# Daphnia magna APZ42_017097 – Peroxiredoxin 1 [A0A0P5WTE6]

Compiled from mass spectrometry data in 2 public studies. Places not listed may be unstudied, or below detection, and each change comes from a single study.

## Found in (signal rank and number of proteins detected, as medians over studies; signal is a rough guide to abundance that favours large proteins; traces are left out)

whole body | rank 400 of 4400 (1 study)
gut | rank 560 of 5000 (1 study)
whole organism | rank 440 of 2300 (1 study)